# Dolichol-phosphate mannosyltransferase subunit 1 (PF3D7_1141600), Plasmodium falciparum

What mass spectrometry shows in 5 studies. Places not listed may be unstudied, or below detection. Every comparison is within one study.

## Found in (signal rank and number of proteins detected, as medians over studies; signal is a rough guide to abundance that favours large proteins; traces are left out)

gametocytes; #2000 of 4300 (1 study)
stage V gametocytes; #1400 of 2300 (1 study)
cultured cells; #2000 of 3800 (2 studies, 1900 to 2100)
asexual blood stage (Plasmodium falciparum with Homo sapiens); #3500 of 5900 (1 study)

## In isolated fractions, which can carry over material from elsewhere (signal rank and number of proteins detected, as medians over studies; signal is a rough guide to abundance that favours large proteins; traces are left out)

gametocytes, 35-45% sucrose fraction; #260 of 1700 (1 study)
gametocytes, 45-60% sucrose fraction; #270 of 1700 (1 study)
gametocytes, 25-35% sucrose fraction; #460 of 1600 (1 study)